# Pig heart: right atrium versus right ventricle proteome

Free-wall biopsies of the pig right atrium and right ventricle were compared by label-free LC-MS/MS after high-pH fractionation. The right atrium receives venous blood and contains the heart's pacemaker region. Like other atrial tissue, it secretes natriuretic peptides.

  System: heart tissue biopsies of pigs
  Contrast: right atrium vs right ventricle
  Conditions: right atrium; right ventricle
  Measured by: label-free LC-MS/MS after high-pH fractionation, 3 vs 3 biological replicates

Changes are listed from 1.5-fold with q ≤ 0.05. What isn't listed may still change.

Of 4848 proteins compared, 73 were higher and 43 lower in “right atrium” than in “right ventricle”.

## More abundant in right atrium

| Gene name | Protein name | Factor | Same direction in |
| --- | --- | --- | --- |
| NPPB | Natriuretic peptides B | 1400-fold | 3/3 |
| BMP10 | Uncharacterized protein | 360-fold | 3/3 |
| DKK3 | Sus scrofa dickkopf homolog 3 (Xenopus laevis) (DKK3), mRNA. | 130-fold | 3/3 |
| ATP1A3 | ATPase, Na+/K+ transporting, alpha 3 polypeptide | 59-fold | 3/3 |
| RABGAP1L | Uncharacterized protein | 52-fold | 3/3 |
| NPPA | natriuretic peptide A | 32-fold | 3/3 |
| AKR1CL1 | Aldo-keto reductase | 15-fold | 3/3 |
| ENSSSCG00000030999 | myosin, heavy chain 6, cardiac muscle, alpha | 14-fold | 3/3 |
| PAM | peptidylglycine alpha-amidating monooxygenase | 13-fold | 3/3 |
| KCNJ5 | G protein-activated inward rectifier potassium channel 4 | 11-fold | 3/3 |
| PLCB1 | Uncharacterized protein | 10-fold | 3/3 |
| GSTA4 | glutathione S-transferase alpha 4 | 10-fold | 3/3 |
| GLB1 |  | 8.8-fold | 3/3 |
| ENSSSCG00000006707 | phosphodiesterase 4D interacting protein | 8.2-fold | 2/2 |
| CEND1 | Cell cycle exit and neuronal differentiation protein 1 | 8-fold | 3/3 |
| SERPINE2 | Sus scrofa nexin-1 (PN-1), mRNA. | 7-fold | 3/3 |
| CCK | Cholecystokinin | 6.6-fold | 3/3 |
| MYL7 | Myosin regulatory light chain 2, atrial isoform | 6.2-fold | 3/3 |
| MYL4 | Myosin light chain 4 | 5.6-fold | 3/3 |
| ANKRD1 | Sus scrofa cardiac ankyrin repeat protein (CARP), mRNA. | 5.3-fold | 3/3 |
| SULF2 | Uncharacterized protein | 5.1-fold | 3/3 |
| GPC4 | glypican 4 | 5-fold | 3/3 |
| CKB | creatine kinase, brain | 4.5-fold | 3/3 |
| FABP7 | fatty acid binding protein 7, brain | 4.4-fold | 3/3 |
| FKBP11 | FK506 binding protein 11, 19 kDa | 4.4-fold | 3/3 |
| BGN | biglycan | 4.4-fold | 3/3 |
| FOLR1 | folate receptor 1 | 4.4-fold | 3/3 |
| CYBRD1 | Sus scrofa cytochrome b reductase 1 (CYBRD1), mRNA. | 4.3-fold | 3/3 |
| ENSSSCG00000025630 | Uncharacterized protein | 4.1-fold | 3/3 |
| ENSSSCG00000025890 | RAB9B, member RAS oncogene family | 3.9-fold | 3/3 |
| SMPDL3B | sphingomyelin phosphodiesterase, acid-like 3B | 3.7-fold | 3/3 |
| GALNT2 | polypeptide N-acetylgalactosaminyltransferase 2 | 3.6-fold | 3/3 |
| PAPSS2 | 3-phosphoadenosine 5-phosphosulfate synthase 2 | 3.5-fold | 3/3 |
| FBP1 | fructose-1,6-bisphosphatase 1 | 3.4-fold | 3/3 |
| GPCPD1 | glycerophosphocholine phosphodiesterase GDE1 homolog (S. cerevisiae) | 3.4-fold | 3/3 |
| C7 | complement component 7 | 3.4-fold | 3/3 |
| AASS | aminoadipate-semialdehyde synthase | 3.3-fold | 3/3 |
| PPP3CA |  | 3.2-fold | 3/3 |
| CORIN | corin, serine peptidase | 3.1-fold | 3/3 |
| MICAL1 | microtubule associated monooxygenase, calponin and LIM domain containing 1 | 3-fold | 3/3 |
| GSTT1 |  | 3-fold | 3/3 |
| SFRP1 | secreted frizzled-related protein 1 | 2.9-fold | 3/3 |
| SLC25A22 | solute carrier family 25 (mitochondrial carrier: glutamate), member 22 | 2.8-fold | 3/3 |
| FAM213A | family with sequence similarity 213, member A | 2.7-fold | 3/3 |
| FBLN5 | fibulin 5 | 2.7-fold | 3/3 |
| APOE | apolipoprotein E | 2.7-fold | 3/3 |
| NES | Uncharacterized protein | 2.6-fold | 3/3 |
| SERPINA3-1 | Uncharacterized protein | 2.4-fold | 3/3 |
| DES | Desmin | 2.3-fold | 3/3 |
| ENSSSCG00000025196 |  | 2.3-fold | 3/3 |
| PDK1 | pyruvate dehydrogenase kinase, isozyme 1 | 2.2-fold | 3/3 |
| MAP1B | microtubule-associated protein 1B | 2.2-fold | 3/3 |
| S100A11 | Protein S100-A11 | 2.2-fold | 3/3 |
| RPL3 | ribosomal protein L3 | 2.2-fold | 3/3 |
| ITIH3 | inter-alpha-trypsin inhibitor heavy chain 3 | 2-fold | 3/3 |

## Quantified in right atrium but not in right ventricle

| Symbol | Protein | Replicates detected |
| --- | --- | --- |
| TOR1A | Sus scrofa torsin family 1, member A (torsin A) (TOR1A), mRNA. | 3/3 |
| CHGA | chromogranin A (parathyroid secretory protein 1) | 3/3 |
| ACSM3 | acyl-CoA synthetase medium-chain family member 3 | 3/3 |
| ENSSSCG00000026540 | Uncharacterized protein | 3/3 |
| ITGA8 | integrin, alpha 8 | 3/3 |
| FRAS1 | Fraser extracellular matrix complex subunit 1 | 3/3 |
| CTGF | connective tissue growth factor precursor | 3/3 |
| SH3RF2 | Uncharacterized protein | 3/3 |
| VSNL1 |  | 3/3 |
| CNTFR | ciliary neurotrophic factor receptor | 3/3 |
| CAMK1D | calcium/calmodulin-dependent protein kinase ID | 3/3 |
| UROS | uroporphyrinogen III synthase | 3/3 |
| SH3GL2 | SH3-domain GRB2-like 2 | 3/3 |
| TLR2 | Sus scrofa toll-like receptor 2 (TLR2), mRNA. | 3/3 |
| TBX5 |  | 3/3 |
| CAMKK1 | calcium/calmodulin-dependent protein kinase kinase 1, alpha | 3/3 |
| KCNJ3 | Uncharacterized protein | 3/3 |
| MAGI1 | membrane associated guanylate kinase, WW and PDZ domain containing 1 | 3/3 |

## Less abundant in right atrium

| Symbol | Name | Factor | Same direction in |
| --- | --- | --- | --- |
| PFKFB2 | 6-phosphofructo-2-kinase/fructose-2,6-biphosphatase 2 | 18-fold | 3/3 |
| CES1 | Sus scrofa carboxylesterase 1 (CES1), mRNA. | 13-fold | 3/3 |
| SMYD2 | SET and MYND domain containing 2 | 11-fold | 3/3 |
| MAP3K5 | Uncharacterized protein | 11-fold | 3/3 |
| TUBA8 |  | 10-fold | 3/3 |
| PDIA2 | protein disulfide isomerase family A, member 2 | 8.2-fold | 3/3 |
| LRRC39 | leucine rich repeat containing 39 | 7.4-fold | 3/3 |
| MLC2V | Sus scrofa myosin light chain 2V (MLC2V), mRNA. | 7.4-fold | 3/3 |
| HSPB6 | heat shock protein, alpha-crystallin-related, B6 | 6.6-fold | 3/3 |
| MYL1 | myosin light chain 1/3, skeletal muscle isoform | 5.6-fold | 3/3 |
| HOMER2 | homer homolog 2 (Drosophila) | 4.7-fold | 3/3 |
| SMTNL2 | smoothelin-like 2 | 4.2-fold | 3/3 |
| MYL3 | myosin, light chain 3, alkali | 3.9-fold | 3/3 |
| ENSSSCG00000029912 | Uncharacterized protein | 3.9-fold | 3/3 |
| PLCD3 | phospholipase C, delta 3 | 3.8-fold | 3/3 |
| SH3KBP1 | SH3-domain kinase binding protein 1 | 3.6-fold | 3/3 |
| TINAGL1 | tubulointerstitial nephritis antigen-like 1 | 3.4-fold | 3/3 |
| PDLIM1 |  | 3.3-fold | 3/3 |
| BSG | basigin (Ok blood group) | 3.2-fold | 3/3 |
| EPHX2 | epoxide hydrolase 2, cytoplasmic | 3-fold | 3/3 |
| SLC16A1 | Sus scrofa solute carrier family 16, member 1 (monocarboxylic acid transporter 1) (SLC16A1), mRNA. | 3-fold | 3/3 |
| XIRP1 | xin actin-binding repeat containing 1 | 3-fold | 3/3 |
| LRRC20 | leucine rich repeat containing 20 | 2.9-fold | 3/3 |
| MPP7 | membrane protein, palmitoylated 7 (MAGUK p55 subfamily member 7) | 2.8-fold | 3/3 |
| LPGAT1 | lysophosphatidylglycerol acyltransferase 1 | 2.6-fold | 3/3 |
| ACO1 | aconitase 1, soluble | 2.6-fold | 3/3 |
| CYB5R1 | cytochrome b5 reductase 1 | 2.6-fold | 3/3 |
| ENSSSCG00000015597 | neudesin neurotrophic factor | 2.5-fold | 3/3 |
| SLC16A7 | solute carrier family 16 (monocarboxylate transporter), member 7 | 2.5-fold | 3/3 |
| DHRS4 | Sus scrofa dehydrogenase/reductase (SDR family) member 4 (DHRS4), mRNA. | 2.4-fold | 3/3 |
| BCAT2 | Branched-chain-amino-acid aminotransferase, mitochondrial | 2.4-fold | 3/3 |
| HSDL2 | hydroxysteroid dehydrogenase like 2 | 2.3-fold | 3/3 |
| THBS4 |  | 2.3-fold | 3/3 |
| ETFDH | electron-transferring-flavoprotein dehydrogenase | 2.2-fold | 3/3 |
| LCLAT1 | Sus scrofa lysocardiolipin acyltransferase 1 (LCLAT1), mRNA. | 2.2-fold | 3/3 |
| CKMT2 | Sus scrofa creatine kinase, mitochondrial 2 (sarcomeric) (CKMT2), nuclear gene encoding mitochondrial protein, mRNA. | 2.1-fold | 3/3 |
| NID1 |  | 2.1-fold | 3/3 |
| ENSSSCG00000008046 | phosphoglycolate phosphatase | 2.1-fold | 3/3 |
| DYSF |  | 2.1-fold | 3/3 |
| EPB41L3 | erythrocyte membrane protein band 4.1-like 3 | 2.1-fold | 3/3 |
| ECH1 | delta(3,5)-Delta(2,4)-dienoyl-CoA isomerase, mitochondrial | 2-fold | 3/3 |
| ADHFE1 | alcohol dehydrogenase, iron containing, 1 | 2-fold | 3/3 |
| HADHB | hydroxyacyl-CoA dehydrogenase/3-ketoacyl-CoA thiolase/enoyl-CoA hydratase (trifunctional protein), beta subunit | 1.8-fold | 3/3 |

BMP10, a growth factor expressed in the adult right atrium, is strongly higher there, together with NPPB, NPPA, MYL4 and MYL7. The ventricular light chains MLC2V and MYL3 are higher in the ventricle.